# Pur-B1 (Alpha purothionin), Triticum aestivum

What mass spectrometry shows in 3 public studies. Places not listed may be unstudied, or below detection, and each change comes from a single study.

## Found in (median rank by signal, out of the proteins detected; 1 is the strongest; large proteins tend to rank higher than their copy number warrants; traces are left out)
sourdough (microbial community with Triticum aestivum); rank 46 of 2500 (1 study)
sourdough bread (microbial community with Triticum aestivum); rank 81 of 1800 (1 study)
wheat flour; rank 89 of 1900 (1 study)
yeast bread (Triticum aestivum with Saccharomyces cerevisiae); rank 81 of 1400 (1 study)
root; rank 530 of 6100 (1 study)

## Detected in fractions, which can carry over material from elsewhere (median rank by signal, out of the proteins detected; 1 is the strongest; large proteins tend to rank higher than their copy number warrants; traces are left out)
grain flour, salt-soluble albumin and globulin extract; rank 29 of 180 (1 study)